phoQ Histidine kinase, Pseudomonas putida [Q88NM0]

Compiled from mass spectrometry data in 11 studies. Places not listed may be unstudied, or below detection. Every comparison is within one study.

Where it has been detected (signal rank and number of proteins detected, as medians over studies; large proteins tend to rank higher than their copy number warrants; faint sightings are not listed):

cultured cells  no. 880 of 1900 (10 studies, middle half 830 to 990)

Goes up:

engineered Pseudomonas putida KT2440 strain grown in M9 minimal medium | L-malate added to D-alanine vs D-alanine alone | 2.9× (n=3)
Pseudomonas putida KT2440 strain HGL0496 cultured in M9 glucose medium | isoprenol vs no isoprenol | 7.5× (n=3)
Pseudomonas putida KT2440 strain HGL0500 cultured in M9 glucose medium | isoprenol vs no isoprenol | 4× (n=3)
Pseudomonas putida KT2440 strain HGL0638 cultured in M9 glucose medium | isoprenol vs no isoprenol | 11× (n=3)
Pseudomonas putida KT2440 strain HGL0640 cultured in M9 glucose medium | isoprenol vs no isoprenol | 4.9× (n=3)
Pseudomonas putida KT2440 engineered strain 2595 | 24 h vs 8 h in deepwell plates | 2.2× (n=3)
Pseudomonas putida KT2440 engineered strain 2595 | 48 h vs 8 h in deepwell plates | 2.4× (n=3)
Pseudomonas putida KT2440 engineered strain 2595 | 24 h vs 8 h in tubes | 1.5× (n=3)
Pseudomonas putida KT2440 engineered strain 2595 | 48 h vs 8 h in tubes | 4.1× (n=3)
rhamnolipid-producing Pseudomonas putida JAG1 (KT2440 derivative) cells grown in M9 mineral medium | acetate vs glucose as sole carbon source | 1.5× (n=5)

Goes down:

Pseudomonas putida KT2440 isoprenol-producing CRISPRi strains | CRISPRi of PP_0812, PP_0815 vs control strain | 3× (n=3)
Pseudomonas putida KT2440 isoprenol-producing CRISPRi strains | CRISPRi of PP_0812, PP_1769 vs control strain | 2.8× (n=3)
Pseudomonas putida KT2440 isoprenol-producing CRISPRi strains | CRISPRi of PP_0812, PP_4189 vs control strain | 2.2× (n=3)
Pseudomonas putida KT2440 isoprenol-producing CRISPRi strains | CRISPRi of PP_0813, PP_0814, PP_1769 vs control strain | 3.2× (n=3); this study has 2 more such comparisons
Pseudomonas putida KT2440 CRISPRi strains engineered for isoprenol production | CRISPRi PP_0368+PP_0751+PP_0812+PP_0815 vs control strain | 1.9× (n=3)
Pseudomonas putida KT2440 CRISPRi strains engineered for isoprenol production | CRISPRi PP_0368+PP_0812+PP_0813+PP_0815 vs control strain | 2.7× (n=3)
Pseudomonas putida KT2440 CRISPRi strains engineered for isoprenol production | CRISPRi PP_0368+PP_0812+PP_0815+PP_2136 vs control strain | 2.1× (n=3)
Pseudomonas putida KT2440 CRISPRi strains engineered for isoprenol production | CRISPRi PP_0813+PP_0814+PP_0815 vs control strain | 1.8× (n=3)
Pseudomonas putida KT2440 CRISPRi strains engineered for isoprenol production | CRISPRi PP_0814+PP_0815+PP_1506 vs control strain | 3.7× (n=3)
Pseudomonas putida KT2440 cells | 50 uM PQQ vs DMSO, start-phase culture | 1.6× (n=4)